**Glucosidase 1, isoform B (GCS1) in Drosophila melanogaster [Q9VZ04]**

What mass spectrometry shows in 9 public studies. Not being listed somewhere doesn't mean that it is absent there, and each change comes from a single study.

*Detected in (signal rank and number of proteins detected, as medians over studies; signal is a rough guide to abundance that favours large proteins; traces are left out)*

• S2R+ cells | rank 790 of 4200 (1 study)
• prepupa | rank 1400 of 6900 (1 study)
• larva | rank 1700 of 5100 (2 studies, 1100 to 2200)
• head | rank 2600 of 5300 (3 studies, 1800 to 2600)
• testis | rank 3500 of 5700 (1 study)

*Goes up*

• indirect flight muscles of adult Drosophila melanogaster; salm knockdown vs wild type: 1.6× (n=2)

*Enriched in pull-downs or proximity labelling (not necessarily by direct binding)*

• NeutrAvidin pull-downs of biotinylated proteins from fat body of Drosophila melanogaster larvae 6 h after wing imaginal disc ablation; Golgi Mgat2-TurboID vs cytosolic V5-TurboID labeling: quantified only in Golgi Mgat2-TurboID (n=3)
• NeutrAvidin pull-downs of biotinylated proteins from fat body of Drosophila melanogaster larvae 6 h after wing imaginal disc ablation; ER BirA*G3-ER vs cytosolic V5-TurboID labeling: quantified only in ER BirA*G3 (n=3)
• NeutrAvidin pull-downs of biotinylated proteins from fat body of Drosophila melanogaster larvae 6 h after wing imaginal disc ablation; Golgi Mgat2-TurboID vs lacZ without TurboID: quantified only in Golgi Mgat2-TurboID (n=3)
• NeutrAvidin pull-downs of biotinylated proteins from fat body of Drosophila melanogaster larvae 0 h after wing imaginal disc ablation; Golgi Mgat2-TurboID vs cytosolic V5-TurboID labeling: quantified only in Golgi Mgat2-TurboID (n=3); this study has 3 more such comparisons